== Proteome of human iPSC-derived cerebral organoids from healthy donors (1 to 209 of 3350) ==

Induced pluripotent stem cells from healthy donors, screened for personal and family history of major mental illness, were aggregated into embryoid bodies and steered toward a neural fate. They were then embedded in Matrigel droplets and grown with agitation into cerebral organoids, which broadly resemble first-trimester brain tissue. Whole organoids were collected after 35–40 days in culture and analysed by isobaric-tag proteomics.

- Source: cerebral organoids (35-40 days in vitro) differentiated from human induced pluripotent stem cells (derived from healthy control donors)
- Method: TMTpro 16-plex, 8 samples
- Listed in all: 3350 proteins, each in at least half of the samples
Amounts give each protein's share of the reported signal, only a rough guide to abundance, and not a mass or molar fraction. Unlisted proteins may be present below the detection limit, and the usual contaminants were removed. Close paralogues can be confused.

- Histone H4 (H4C1)	25000 ppm
- Histone H3.1 (H3C1/H3-3A/H3-4/…)	22000 ppm
- Actin, cytoplasmic 2 (ACTG1/ACTB/ACTBL2)	21000 ppm
- Tubulin beta-4B chain (TUBB4B)	13000 ppm
- Dihydropyrimidinase-related protein 5 (DPYSL5)	13000 ppm
- Vimentin (VIM/NEFH)	11000 ppm
- Tubulin alpha-1A chain (TUBA1A/TUBA3E)	8200 ppm
- Heat shock protein HSP 90-beta (HSP90AB1/HSP90AB3P)	6800 ppm
- Histone H2A type 2-C (H2AC20/H2AC18/H2AC14/…)	6000 ppm
- Cytoplasmic dynein 1 heavy chain 1 (DYNC1H1)	5400 ppm
- Heat shock cognate 71 kDa protein (HSPA8)	5400 ppm
- Myosin-10 (MYH10)	4800 ppm
- Filamin-A (FLNA)	4700 ppm
- Endoplasmin (HSP90B1/HSP90B2P)	4600 ppm
- Fatty acid synthase (FASN)	4300 ppm
- Heterogeneous nuclear ribonucleoprotein M (HNRNPM)	4200 ppm
- DNA-dependent protein kinase catalytic subunit (PRKDC)	4000 ppm
- Elongation factor 2 (EEF2)	4000 ppm
- Pyruvate kinase PKM (PKM/PKLR)	3800 ppm
- Alpha-enolase (ENO1)	3800 ppm
- Microtubule-associated protein 1B (MAP1B/MAP1A)	3800 ppm
- Lamin-B1 (LMNB1)	3700 ppm
- Spectrin alpha chain, non-erythrocytic 1 (SPTAN1)	3600 ppm
- Creatine kinase B-type (CKB)	3500 ppm
- Ubiquitin-like modifier-activating enzyme 1 (UBA1)	3500 ppm
- 60 kDa heat shock protein, mitochondrial (HSPD1)	3500 ppm
- Phosphoglycerate kinase 1 (PGK1/PGK2)	3400 ppm
- Glyceraldehyde-3-phosphate dehydrogenase (GAPDH/GAPDHS)	3400 ppm
- Heterogeneous nuclear ribonucleoproteins A2/B1 (HNRNPA2B1)	3300 ppm
- Annexin A6 (ANXA6)	3300 ppm
- Moesin (MSN)	3100 ppm
- Putative elongation factor 1-alpha-like 3 (EEF1A1P5/EEF1A1)	3100 ppm
- Heat shock protein HSP 90-alpha (HSP90AA1/HSP90AA2P/HSP90AA5P/…)	3100 ppm
- Fructose-bisphosphate aldolase A (ALDOA)	3000 ppm
- Clathrin heavy chain 1 (CLTC/CLTCL1)	3000 ppm
- Splicing factor, proline- and glutamine-rich (SFPQ)	3000 ppm
- Transitional endoplasmic reticulum ATPase (VCP)	3000 ppm
- Myosin-9 (MYH9/CFAP58/ACIN1)	3000 ppm
- Neuroblast differentiation-associated protein AHNAK (AHNAK)	3000 ppm
- Endoplasmic reticulum chaperone BiP (HSPA5)	2800 ppm
- Heterogeneous nuclear ribonucleoprotein D0 (HNRNPD)	2700 ppm
- Heterogeneous nuclear ribonucleoprotein U (HNRNPU)	2700 ppm
- Protein disulfide-isomerase (P4HB)	2700 ppm
- 14-3-3 protein epsilon (YWHAE)	2600 ppm
- Poly [ADP-ribose] polymerase 1 (PARP1)	2600 ppm
- Annexin A2 (ANXA2/ANXA2P2)	2600 ppm
- Neutral alpha-glucosidase AB (GANAB)	2500 ppm
- Heat shock 70 kDa protein 1B (HSPA1B/HSPA1A)	2500 ppm
- Tropomyosin alpha-3 chain (TPM3)	2500 ppm
- ATP synthase F(1) complex subunit alpha, mitochondrial (ATP5F1A)	2400 ppm
- T-complex protein 1 subunit theta (CCT8)	2400 ppm
- Matrin-3 (MATR3)	2400 ppm
- Heterogeneous nuclear ribonucleoprotein L (HNRNPL)	2300 ppm
- Triosephosphate isomerase (TPI1)	2300 ppm
- Eukaryotic initiation factor 4A-I (EIF4A1)	2300 ppm
- Cellular retinoic acid-binding protein 1 (CRABP1)	2300 ppm
- Peptidyl-prolyl cis-trans isomerase A (PPIA/PPIAL4F/PPIAL4C/…)	2300 ppm
- Transketolase (TKT)	2300 ppm
- Tubulin beta-2B chain (TUBB2B)	2300 ppm
- Vinculin (VCL)	2300 ppm
- Stress-70 protein, mitochondrial (HSPA9)	2300 ppm
- Protein disulfide-isomerase A4 (PDIA4)	2200 ppm
- Actin, alpha cardiac muscle 1 (ACTC1/ACTA2/ACTG2)	2200 ppm
- Calreticulin (CALR)	2200 ppm
- Small ribosomal subunit protein uS5 (RPS2)	2200 ppm
- Collagen alpha-1(III) chain (COL3A1)	2200 ppm
- GTP-binding nuclear protein Ran (RAN)	2200 ppm
- Cytoskeleton-associated protein 4 (CKAP4)	2200 ppm
- Histone H2B type 1-M (H2BC14/H2BC15/H2BC9/…)	2200 ppm
- RNA-binding motif protein, X chromosome (RBMX/RBMXL2/CBLL1)	2200 ppm
- Glutamate dehydrogenase 1, mitochondrial (GLUD1/GLUD2)	2200 ppm
- Small ribosomal subunit protein uS3 (RPS3)	2200 ppm
- Spectrin beta chain, non-erythrocytic 1 (SPTBN1/SPTB)	2100 ppm
- Heterogeneous nuclear ribonucleoprotein A1 (HNRNPA1/HNRNPA1L2)	2100 ppm
- Myosin-3 (MYH3/MYH2/MYH7B)	2100 ppm
- 10 kDa heat shock protein, mitochondrial (HSPE1)	2100 ppm
- Insulin-like growth factor 2 mRNA-binding protein 1 (IGF2BP1/CDSN/STXBP2)	2000 ppm
- Heat shock 70 kDa protein 4 (HSPA4)	2000 ppm
- ATP-dependent RNA helicase A (DHX9)	2000 ppm
- Fascin (FSCN1)	2000 ppm
- Nucleolin (NCL)	2000 ppm
- Peroxiredoxin-2 (PRDX2)	2000 ppm
- Dihydropyrimidinase-related protein 3 (DPYSL3)	2000 ppm
- 14-3-3 protein zeta/delta (YWHAZ)	2000 ppm
- Nidogen-1 (NID1)	1900 ppm
- Insulin (INS/INS-IGF2)	1900 ppm
- T-complex protein 1 subunit eta (CCT7)	1900 ppm
- Peroxiredoxin-1 (PRDX1)	1900 ppm
- Dihydropyrimidinase-related protein 2 (DPYSL2)	1900 ppm
- Stress-induced-phosphoprotein 1 (STIP1)	1900 ppm
- Heterogeneous nuclear ribonucleoprotein R (HNRNPR)	1800 ppm
- Histone H2A type 1-C (H2AC6/H2AC25/H2AC4)	1800 ppm, found in 5 of 8
- Fibronectin (FN1)	1800 ppm
- 6-phosphogluconate dehydrogenase, decarboxylating (PGD)	1800 ppm
- Peptidyl-prolyl cis-trans isomerase B (PPIB)	1700 ppm
- Protein disulfide-isomerase A3 (PDIA3)	1700 ppm
- Myristoylated alanine-rich C-kinase substrate (MARCKS)	1700 ppm
- Rab GDP dissociation inhibitor beta (GDI2)	1700 ppm
- Alpha-actinin-4 (ACTN4/ACTN3)	1700 ppm
- Non-POU domain-containing octamer-binding protein (NONO)	1700 ppm
- Dihydropyrimidinase-related protein 1 (CRMP1)	1700 ppm
- Filamin-B (FLNB)	1700 ppm
- T-complex protein 1 subunit gamma (CCT3)	1600 ppm
- ADP/ATP translocase 3 (SLC25A6)	1600 ppm
- T-complex protein 1 subunit epsilon (CCT5)	1600 ppm
- Dolichyl-diphosphooligosaccharide--protein glycosyltransferase subunit 1 (RPN1)	1600 ppm
- Isocitrate dehydrogenase [NADP] cytoplasmic (IDH1)	1600 ppm
- Peroxiredoxin-6 (PRDX6)	1600 ppm
- Acidic leucine-rich nuclear phosphoprotein 32 family member A (ANP32A/ANP32D/ANP32CP)	1600 ppm
- Ezrin (EZR)	1600 ppm
- Basement membrane-specific heparan sulfate proteoglycan core protein (HSPG2)	1600 ppm
- Lamin-B2 (LMNB2)	1600 ppm
- Annexin A5 (ANXA5)	1600 ppm
- Adenosylhomocysteinase (AHCY)	1500 ppm
- Malate dehydrogenase, mitochondrial (MDH2)	1500 ppm
- Heterogeneous nuclear ribonucleoprotein H (HNRNPH1)	1500 ppm
- Small ribosomal subunit protein eS8 (RPS8)	1500 ppm
- D-3-phosphoglycerate dehydrogenase (PHGDH)	1500 ppm
- Probable ATP-dependent RNA helicase DDX17 (DDX17)	1500 ppm
- High mobility group protein B1 (HMGB1/HMGB1P1)	1500 ppm
- Tubulin beta-3 chain (TUBB3)	1500 ppm
- Calnexin (CANX)	1500 ppm
- Non-selective voltage-gated ion channel VDAC1 (VDAC1)	1500 ppm
- Nestin (NES)	1500 ppm
- Nuclear autoantigenic sperm protein (NASP)	1500 ppm
- Heterogeneous nuclear ribonucleoprotein K (HNRNPK)	1500 ppm
- X-ray repair cross-complementing protein 6 (XRCC6)	1500 ppm
- Nuclear mitotic apparatus protein 1 (NUMA1)	1400 ppm
- Phosphoglycerate mutase 1 (PGAM1/PGAM2/PGAM4)	1400 ppm
- Prosaposin (PSAP)	1400 ppm
- Prelamin-A/C (LMNA)	1400 ppm
- Small ribosomal subunit protein eS1 (RPS3A)	1400 ppm
- X-ray repair cross-complementing protein 5 (XRCC5)	1400 ppm
- Tubulin beta chain (TUBB/TUBB8B)	1400 ppm
- Large ribosomal subunit protein uL4 (RPL4)	1400 ppm
- 14-3-3 protein gamma (YWHAG)	1400 ppm
- Transcription intermediary factor 1-beta (TRIM28)	1400 ppm
- Calmodulin-3 (CALM3/CALM2/CALM1)	1400 ppm
- Talin-1 (TLN1)	1400 ppm
- Large ribosomal subunit protein uL3 (RPL3/RPL3L)	1400 ppm
- T-complex protein 1 subunit delta (CCT4)	1400 ppm
- Serine/arginine-rich splicing factor 1 (SRSF1)	1300 ppm
- General transcription factor II-I (GTF2I/GTF2IRD2)	1300 ppm
- Far upstream element-binding protein 2 (KHSRP)	1300 ppm
- ATP-citrate synthase (ACLY)	1300 ppm
- Serpin H1 (SERPINH1)	1300 ppm
- Phosphatidylethanolamine-binding protein 1 (PEBP1)	1300 ppm
- Heterochromatin protein 1-binding protein 3 (HP1BP3)	1300 ppm
- Interleukin enhancer-binding factor 3 (ILF3)	1300 ppm
- T-complex protein 1 subunit zeta (CCT6A/CCT6B)	1200 ppm
- Cofilin-1 (CFL1)	1200 ppm
- Glucose-6-phosphate isomerase (GPI)	1200 ppm
- Small ribosomal subunit protein RACK1 (RACK1)	1200 ppm
- Solute carrier family 25 member 3 (SLC25A3)	1200 ppm
- LIM and SH3 domain protein 1 (LASP1/NEBL)	1200 ppm
- Cullin-associated NEDD8-dissociated protein 1 (CAND1)	1200 ppm
- Glutathione S-transferase A2 (GSTA2)	1200 ppm
- 14-3-3 protein theta (YWHAQ)	1200 ppm
- Large ribosomal subunit protein uL30 (RPL7)	1200 ppm
- Nucleoside diphosphate kinase B (NME2/NME2P1)	1200 ppm
- U1 small nuclear ribonucleoprotein 70 kDa (SNRNP70)	1200 ppm
- Large ribosomal subunit protein uL18 (RPL5)	1200 ppm
- Translationally-controlled tumor protein (TPT1/TPT1P8)	1200 ppm
- Elongation factor 1-gamma (EEF1G)	1100 ppm
- DNA topoisomerase 2-beta (TOP2B)	1100 ppm
- Membrane-associated progesterone receptor component 1 (PGRMC1)	1100 ppm
- Small ribosomal subunit protein uS4 (RPS9)	1100 ppm
- Serine/threonine-protein phosphatase 2A 65 kDa regulatory subunit A alpha isoform (PPP2R1A/PPP2R1B)	1100 ppm
- Parkinson disease protein 7 (PARK7)	1100 ppm
- T-complex protein 1 subunit beta (CCT2)	1100 ppm
- DNA topoisomerase 1 (TOP1/TOP1MT)	1100 ppm
- Coactosin-like protein (COTL1)	1100 ppm
- Chloride intracellular channel protein 1 (CLIC1)	1100 ppm
- Ubiquitin-conjugating enzyme E2 N (UBE2N/UBE2NL)	1100 ppm
- Hsc70-interacting protein (ST13/ST13P5/ST13P4)	1100 ppm
- Puromycin-sensitive aminopeptidase (NPEPPS/NPEPPSL1)	1100 ppm
- Proliferating cell nuclear antigen (PCNA)	1100 ppm
- T-complex protein 1 subunit alpha (TCP1)	1100 ppm
- Large ribosomal subunit protein uL10 (RPLP0)	1100 ppm
- Drebrin (DBN1)	1100 ppm
- Prohibitin-2 (PHB2)	1100 ppm
- Gamma-enolase (ENO2)	1100 ppm
- Large ribosomal subunit protein uL5 (RPL11)	1100 ppm
- Heterogeneous nuclear ribonucleoprotein A3 (HNRNPA3)	1100 ppm
- Ubiquitin carboxyl-terminal hydrolase isozyme L1 (UCHL1)	1100 ppm
- Aldo-keto reductase family 1 member A1 (AKR1A1)	1000 ppm
- Galectin-1 (LGALS1)	1000 ppm
- Aspartate aminotransferase, mitochondrial (GOT2)	1000 ppm
- Histone H1.5 (H1-5)	1000 ppm
- Staphylococcal nuclease domain-containing protein 1 (SND1)	1000 ppm
- Polyadenylate-binding protein 1 (PABPC1/PABPC3)	1000 ppm
- Spliceosome RNA helicase DDX39B (DDX39B)	1000 ppm
- Peptidyl-prolyl cis-trans isomerase FKBP10 (FKBP10)	1000 ppm
- FACT complex subunit SSRP1 (SSRP1)	1000 ppm
- Alpha-aminoadipic semialdehyde dehydrogenase (ALDH7A1)	1000 ppm
- DNA damage-binding protein 1 (DDB1)	1000 ppm
- Inosine-5'-monophosphate dehydrogenase 2 (IMPDH2/IMPDH1)	1000 ppm
- Transaldolase (TALDO1)	990 ppm
- Heterogeneous nuclear ribonucleoproteins C1/C2 (HNRNPC)	990 ppm
- 26S proteasome non-ATPase regulatory subunit 1 (PSMD1)	980 ppm
- Core histone macro-H2A.1 (MACROH2A1)	980 ppm
- Malate dehydrogenase, cytoplasmic (MDH1)	980 ppm
- Collagen alpha-1(I) chain (COL1A1/FCN2)	980 ppm
- Sarcoplasmic/endoplasmic reticulum calcium ATPase 2 (ATP2A2/ATP2A1/ATP2A3)	980 ppm
- Hexokinase-1 (HK1/HK3)	980 ppm
- Small ribosomal subunit protein uS2 (RPSA)	970 ppm
- Peptidyl-prolyl cis-trans isomerase FKBP4 (FKBP4)	970 ppm
- Large ribosomal subunit protein eL27 (RPL27)	970 ppm
- Filamin-C (FLNC)	960 ppm

Histones, actin, tubulins, heat-shock chaperones and glycolytic enzymes lead the list, as expected for a proliferative, developing tissue. Neural and neural-progenitor proteins are also prominent, including DPYSL5, vimentin, MAP1B and creatine kinase B. Because the organoids grow inside a basement-membrane matrix, extracellular matrix proteins from the scaffold may contribute to the measured profile.